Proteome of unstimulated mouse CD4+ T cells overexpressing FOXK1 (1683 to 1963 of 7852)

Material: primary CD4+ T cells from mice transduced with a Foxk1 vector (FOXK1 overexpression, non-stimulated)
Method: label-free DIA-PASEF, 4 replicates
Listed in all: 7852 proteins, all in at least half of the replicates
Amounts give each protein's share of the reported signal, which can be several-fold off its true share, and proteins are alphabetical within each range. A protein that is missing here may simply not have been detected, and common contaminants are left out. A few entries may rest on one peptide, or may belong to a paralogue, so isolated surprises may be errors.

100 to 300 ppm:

| gene | name |
| --- | --- |
| Ankrd44 | Serine/threonine-protein phosphatase 6 regulatory ankyrin repeat subunit B |
| Cdca8 | Borealin |
| Crkl | Crk-like protein |
| Cyria | CYFIP-related Rac1 interactor A |
| Dnajb1 | DnaJ homolog subfamily B member 1 |
| Dnpep | Aspartyl aminopeptidase |
| Dpf2 | Zinc finger protein ubi-d4 |
| Eed | Embryonic ectoderm development |
| Emg1 | Ribosomal RNA small subunit methyltransferase NEP1 |
| Eny2 | Transcription and mRNA export factor ENY2 |
| Exosc1 | Exosome complex component CSL4 |
| Exosc4 | Exosome complex component RRP41 |
| FAM120A | Constitutive coactivator of PPAR-gamma-like protein 1 |
| Fth1 | Ferritin heavy chain |
| Gatad2b | Transcriptional repressor p66-beta |
| Glg1 | Golgi apparatus protein 1 |
| Gsr | Glutathione reductase, mitochondrial |
| Gtf2i | General transcription factor II I |
| Hacd3 | Very-long-chain (3R)-3-hydroxyacyl-CoA dehydratase 3 |
| Higd1a | HIG1 domain family member 1A, mitochondrial |
| Hmox2 | Heme oxygenase 2 |
| Hspa1l | Heat shock 70 kDa protein 1-like |
| Iws1 | Protein IWS1 homolog |
| Kif11 | Kinesin-like protein KIF11 |
| Kif2a | Kinesin-like protein KIF2A |
| Kif2c | Kinesin-like protein KIF2C |
| Lipa | Lysosomal acid lipase/cholesteryl ester hydrolase |
| Mesd | LRP chaperone MESD |
| Ncbp2 | Nuclear cap-binding protein subunit 2 |
| Ndufa9 | NADH dehydrogenase [ubiquinone] 1 alpha subcomplex subunit 9, mitochondrial |
| Nfatc2 | Nuclear factor of activated T-cells, cytoplasmic 2 |
| Pdhx | Pyruvate dehydrogenase protein X component, mitochondrial |
| Plpbp | Pyridoxal phosphate homeostasis protein |
| Ppt1 | Palmitoyl-protein thioesterase 1 |
| Prc1 | Protein regulator of cytokinesis 1 |
| Qars | Glutaminyl-tRNA synthetase |
| Rassf2 | Ras association domain-containing protein 2 |
| Riok3 | Serine/threonine-protein kinase RIO3 |
| Riox2 | Ribosomal oxygenase 2 |
| Rnf2 | E3 ubiquitin-protein ligase RING2 |
| Rrbp1 | Ribosome-binding protein 1 |
| Rrp7a | Ribosomal RNA-processing protein 7 homolog A |
| Scd1 | Acyl-CoA desaturase 1 |
| Sec62 | Translocation protein SEC62 |
| Sf3b6 | Splicing factor 3B subunit 6 |
| Spag7 | Sperm-associated antigen 7 |
| Srsf11 | Serine and arginine-rich splicing factor 11 |
| Tbc1d10c | Carabin |
| Tmem167a | Protein kish-A |
| Trappc3 | Trafficking protein particle complex subunit 3 |
| Trip13 | Pachytene checkpoint protein 2 homolog |
| Vamp3 | Vesicle-associated membrane protein 3 |
| Wdr18 | WD repeat-containing protein 18 |
| Xrcc6 | X-ray repair complementing defective repair in Chinese hamster cells 6 |
| Zc3h11a | Zinc finger CCCH domain-containing protein 11A |

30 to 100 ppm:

| gene | protein |
| --- | --- |
| Abcf3 | ATP-binding cassette sub-family F member 3 |
| Abi1 | Abl interactor 1 |
| Ablim1 | Actin-binding LIM protein 1 |
| Acap1 | Arf-GAP with coiled-coil, ANK repeat and PH domain-containing protein 1 |
| Acsl5 | Long-chain-fatty-acid--CoA ligase 5 |
| Add3 | Gamma-adducin |
| Adi1 | Acireductone dioxygenase |
| Afg3l2 | Mitochondrial inner membrane m-AAA protease component AFG3L2 |
| Agap2 | ArfGAP with GTPase domain, ankyrin repeat and PH domain 2 |
| Agk | Acylglycerol kinase, mitochondrial |
| Aimp2 | Aminoacyl tRNA synthase complex-interacting multifunctional protein 2 |
| Ak4 | Adenylate kinase 4, mitochondrial |
| Alg8 | Dolichyl pyrophosphate Glc1Man9GlcNAc2 alpha-1,3-glucosyltransferase |
| Alkbh5 | RNA demethylase ALKBH5 |
| Ampd2 | AMP deaminase 2 |
| Anxa4 | Annexin A4 |
| Ap1g1 | AP-1 complex subunit gamma-1 |
| Ap3d1 | AP-3 complex subunit delta-1 |
| Apbb1ip | Amyloid beta A4 precursor protein-binding family B member 1-interacting protein |
| Araf | Serine/threonine-protein kinase A-Raf |
| Arfgap2 | ADP-ribosylation factor GTPase-activating protein 2 |
| Arrb2 | Beta-arrestin-2 |
| Asf1a | Histone chaperone ASF1A |
| Atp6v1e1 | V-type proton ATPase subunit E 1 |
| Bak1 | Bcl-2 homologous antagonist/killer |
| Bcas2 | Pre-mRNA-splicing factor SPF27 |
| Bcat1 | Branched-chain-amino-acid aminotransferase, cytosolic |
| Capn2 | Calpain-2 catalytic subunit |
| Cblb | E3 ubiquitin-protein ligase CBL-B |
| Ccdc124 | Coiled-coil domain-containing protein 124 |
| Ccdc47 | PAT complex subunit CCDC47 |
| Ccm2 | Cerebral cavernous malformations protein 2 homolog |
| Cd2bp2 | CD2 antigen cytoplasmic tail-binding protein 2 |
| Cdipt | CDP-diacylglycerol--inositol 3-phosphatidyltransferase |
| Chmp2a | Charged multivesicular body protein 2a |
| Ciapin1 | Anamorsin |
| Clk3 | Dual specificity protein kinase CLK3 |
| Cmas | N-acylneuraminate cytidylyltransferase |
| Cnp | 2',3'-cyclic-nucleotide 3'-phosphodiesterase |
| Cope | Coatomer subunit epsilon |
| Coro2a | Coronin-2A |
| Cox5a | Cytochrome c oxidase subunit 5A, mitochondrial |
| Cstf3 | Cleavage stimulation factor subunit 3 |
| Cul2 | Cullin-2 |
| Cul4b | Cullin-4B |
| Cwc22 | Pre-mRNA-splicing factor CWC22 homolog |
| Ddi2 | Protein DDI1 homolog 2 |
| Dffa | DNA fragmentation factor subunit alpha |
| Dgka | Diacylglycerol kinase alpha |
| Dhrs1 | Dehydrogenase/reductase SDR family member 1 |
| Dhrs4 | Dehydrogenase/reductase SDR family member 4 |
| Dido1 | Death-inducer obliterator 1 |
| Dis3 | Exosome complex exonuclease RRP44 |
| Dnajc11 | DnaJ homolog subfamily C member 11 |
| Dnajc3 | DnaJ homolog subfamily C member 3 |
| Dnph1 | 5-hydroxymethyl-dUMP N-hydrolase |
| Drg1 | Developmentally-regulated GTP-binding protein 1 |
| Dynlrb1 | Dynein light chain roadblock-type 1 |
| Eci1 | Enoyl-CoA delta isomerase 1, mitochondrial |
| Ecpas | Proteasome adapter and scaffold protein ECM29 |
| Eif2b5 | Translation initiation factor eIF2B subunit epsilon |
| Eif3m | Eukaryotic translation initiation factor 3 subunit M |
| Emc1 | ER membrane protein complex subunit 1 |
| Eml4 | Echinoderm microtubule-associated protein-like 4 |
| Ephx1 | Epoxide hydrolase 1 |
| Esyt2 | Extended synaptotagmin-2 |
| Exosc2 | Exosome complex component RRP4 |
| Exosc5 | Exosome complex component RRP46 |
| Faim | Fas apoptotic inhibitory molecule 1 |
| Fam50a | Protein FAM50A |
| Fgb | Fibrinogen beta chain |
| Fmr1 | Fragile X messenger ribonucleoprotein 1 |
| Fubp3 | Far upstream element (FUSE) binding protein 3 |
| Gatad2a | Transcriptional repressor p66 alpha |
| Gatd3 | Glutamine amidotransferase-like class 1 domain-containing protein 3, mitochondrial |
| Gbp7 | Guanylate-binding protein 7 |
| Gemin5 | Gem-associated protein 5 |
| Gfus | GDP-L-fucose synthase |
| Git2 | GIT ArfGAP 2 |
| Glyr1 | Cytokine-like nuclear factor N-PAC |
| Gna13 | Guanine nucleotide-binding protein subunit alpha-13 |
| H2-Q6 | Class Ib MHC antigen Qa-2 |
| H2bc21 | Histone H2B type 2-E |
| Hdhd3 | Haloacid dehalogenase-like hydrolase domain-containing protein 3 |
| Hells | Lymphocyte-specific helicase |
| Hnrnph3 | Heterogeneous nuclear ribonucleoprotein H3 |
| Hspbp1 | Hsp70-binding protein 1 |
| Ifi35 | Interferon-induced 35 kDa protein homolog |
| Ikzf3 | Zinc finger protein Aiolos |
| Ilkap | Integrin-linked kinase-associated serine/threonine phosphatase 2C |
| Imp4 | U3 small nucleolar ribonucleoprotein protein IMP4 |
| Jak3 | Tyrosine-protein kinase JAK3 |
| Jpt2 | Jupiter microtubule associated homolog 2 |
| Kif5b | Kinesin-1 heavy chain |
| Kras | GTPase KRas |
| Lactb2 | Endoribonuclease LACTB2 |
| Lancl1 | Glutathione S-transferase LANCL1 |
| Ly6e | Lymphocyte antigen 6E |
| Ly9 | T-lymphocyte surface antigen Ly-9 |
| Lypla1 | Acyl-protein thioesterase 1 |
| Mapk14 | Mitogen-activated protein kinase 14 |
| Mboat7 | Membrane-bound acylglycerophosphatidylinositol O-acyltransferase MBOAT7 |
| Mettl26 | Methyltransferase-like 26 |
| Mfsd10 | Major facilitator superfamily domain-containing protein 10 |
| Mndal | Myeloid nuclear differentiation antigen like |
| Mpc2 | Mitochondrial pyruvate carrier 2 |
| Mpdu1 | Mannose-P-dolichol utilization defect 1 protein |
| Mrps34 | Small ribosomal subunit protein mS34 |
| Mta1 | Metastasis associated 1 |
| Mtx2 | Metaxin-2 |
| Ndufa7 | NADH dehydrogenase [ubiquinone] 1 alpha subcomplex subunit 7 |
| Ndufaf2 | NADH dehydrogenase [ubiquinone] 1 alpha subcomplex assembly factor 2 |
| Ndufb11 | NADH dehydrogenase [ubiquinone] 1 beta subcomplex subunit 11, mitochondrial |
| Ndufb5 | NADH dehydrogenase [ubiquinone] 1 beta subcomplex subunit 5, mitochondrial |
| Ndufs8 | NADH dehydrogenase [ubiquinone] iron-sulfur protein 8, mitochondrial |
| Ndufv3 | NADH dehydrogenase [ubiquinone] flavoprotein 3, mitochondrial |
| Necap2 | Adaptin ear-binding coat-associated protein 2 |
| Nfyc | Nuclear transcription factor Y subunit gamma |
| Nmi | N-myc-interactor |
| Noc2l | Nucleolar complex protein 2 homolog |
| Nploc4 | Nuclear protein localization protein 4 homolog |
| Nrf1 | Nrf1 protein |
| Nrm | Nurim |
| Nsa2 | Ribosome biogenesis protein NSA2 homolog |
| Nubp2 | Cytosolic Fe-S cluster assembly factor NUBP2 |
| Nup107 | Nuclear pore complex protein Nup107 |
| Nup133 | Nuclear pore complex protein Nup133 |
| Nup214 | Nuclear pore complex protein Nup214 |
| Nup62 | Nuclear pore glycoprotein p62 |
| Nup85 | Nuclear pore complex protein Nup85 |
| Ociad1 | OCIA domain-containing protein 1 |
| Ogfr | Opioid growth factor receptor |
| Osgep | tRNA N6-adenosine threonylcarbamoyltransferase |
| P4ha1 | Prolyl 4-hydroxylase subunit alpha-1 |
| Pacsin2 | Protein kinase C and casein kinase substrate in neurons protein 2 |
| Pbk | Lymphokine-activated killer T-cell-originated protein kinase |
| Pdlim2 | PDZ and LIM domain protein 2 |
| Pelp1 | Proline-, glutamic acid- and leucine-rich protein 1 |
| Pgam5 | Serine/threonine-protein phosphatase PGAM5, mitochondrial |
| Pgm2 | Phosphopentomutase |
| Picalm | Phosphatidylinositol-binding clathrin assembly protein |
| Pih1d1 | PIH1 domain-containing protein 1 |
| Pip4k2a | Phosphatidylinositol 5-phosphate 4-kinase type-2 alpha |
| Plcg1 | 1-phosphatidylinositol 4,5-bisphosphate phosphodiesterase gamma-1 |
| Plin3 | Perilipin-3 |
| Plrg1 | Pleiotropic regulator 1 |
| Pml | Protein PML |
| Pmm2 | Phosphomannomutase 2 |
| Pole3 | DNA polymerase epsilon subunit 3 |
| Polr2e | DNA-directed RNA polymerases I, II, and III subunit RPABC1 |
| Pom121 | Nuclear envelope pore membrane protein POM 121 |
| Por | NADPH--cytochrome P450 reductase |
| Ppa2 | Inorganic pyrophosphatase 2, mitochondrial |
| Ppat | Amidophosphoribosyltransferase |
| Ppme1 | Protein phosphatase methylesterase 1 |
| Ppp3cb | Serine/threonine-protein phosphatase 2B catalytic subunit beta isoform |
| Ppp4r2 | Serine/threonine-protein phosphatase 4 regulatory subunit 2 |
| Ppp6r1 | Serine/threonine-protein phosphatase 6 regulatory subunit 1 |
| Preb | Guanine nucleotide-exchange factor SEC12 |
| Prpf4 | U4/U6 small nuclear ribonucleoprotein Prp4 |
| Psmg2 | Proteasome assembly chaperone 2 |
| Ptpn18 | Protein tyrosine phosphatase, non-receptor type 18 |
| Ptpn2 | Tyrosine-protein phosphatase non-receptor type 2 |
| Pus1 | Pseudouridylate synthase 1 homolog |
| Pwp1 | Periodic tryptophan protein 1 homolog |
| Q8WUR0 | Protein C19orf12 homolog |
| Rabif | Guanine nucleotide exchange factor MSS4 |
| Rassf5 | Ras association domain-containing protein 5 |
| Rela | Transcription factor p65 |
| Rfc1 | Replication factor C subunit 1 |
| Rida | 2-iminobutanoate/2-iminopropanoate deaminase |
| Rnaseh2c | Ribonuclease H2 subunit C |
| Rpia | Ribose-5-phosphate isomerase |
| Rps19bp1 | Active regulator of SIRT1 |
| Rras2 | Ras-related protein R-Ras2 |
| Sart1 | U4/U6.U5 tri-snRNP-associated protein 1 |
| Sec11c | Signal peptidase complex catalytic subunit SEC11C |
| Sell | L-selectin |
| Sema4d | Semaphorin-4D |
| Serpinc1 | Antithrombin-III |
| Sit1 | Signaling threshold-regulating transmembrane adapter 1 |
| Slain2 | SLAIN motif-containing protein 2 |
| Slc1a5 | Amino acid transporter |
| Smap2 | Stromal membrane-associated protein 2 |
| Smarcb1 | SWI/SNF-related matrix-associated actin-dependent regulator of chromatin subfamily B member 1 |
| Smndc1 | Survival of motor neuron-related-splicing factor 30 |
| Snx3 | Sorting nexin-3 |
| Sra1 | Steroid receptor RNA activator 1 |
| Srp14 | Signal recognition particle 14 kDa protein |
| Ssbp1 | Single-stranded DNA-binding protein |
| Stag2 | Cohesin subunit SA |
| Stat4 | Signal transducer and activator of transcription |
| Stat5b | Signal transducer and activator of transcription 5B |
| Stat6 | Signal transducer and transcription activator 6 |
| Stim1 | Stromal interaction molecule 1 |
| Taf5 | TATA-box binding protein associated factor 5 |
| Tars2 | Threonine--tRNA ligase, mitochondrial |
| Tbl3 | Transducin beta-like protein 3 |
| Thumpd3 | tRNA (guanine(6)-N(2))-methyltransferase THUMP3 |
| Thyn1 | Thymocyte nuclear protein 1 |
| Timm13 | Mitochondrial import inner membrane translocase subunit Tim13 |
| Tmem33 | Transmembrane protein 33 |
| Tmem43 | Transmembrane protein 43 |
| Tmsb4x | Thymosin beta-4 |
| Tomm70 | Mitochondrial import receptor subunit TOM70 |
| Trac | T-cell receptor alpha chain constant |
| Trmt112 | Multifunctional methyltransferase subunit TRM112-like protein |
| Trnt1 | CCA tRNA nucleotidyltransferase 1, mitochondrial |
| Ttc1 | Tetratricopeptide repeat protein 1 |
| Ubap2 | Ubiquitin-associated protein 2 |
| Ube2h | Ubiquitin-conjugating enzyme E2 H |
| Ubl4a | Ubiquitin-like protein 4A |
| Unc119b | Protein unc-119 homolog B |
| Uqcr10 | Cytochrome b-c1 complex subunit 9 |
| Utp18 | U3 small nucleolar RNA-associated protein 18 homolog |
| Utp6 | U3 small nucleolar RNA-associated protein 6 homolog |
| Vmp1 | Vacuole membrane protein 1 |
| Vps26a | Vacuolar protein sorting-associated protein 26A |
| Vps36 | Vacuolar protein-sorting-associated protein 36 |
| Vps4b | Vacuolar protein sorting-associated protein 4B |
| Vwa5a | von Willebrand factor A domain-containing protein 5A |
| Wasf2 | Actin-binding protein WASF2 |
| Wbp2 | WW domain-binding protein 2 |
| Wdr36 | WD repeat domain 36 |
| Wdr76 | WD repeat-containing protein 76 |
| Wipi2 | WD repeat domain phosphoinositide-interacting protein 2 |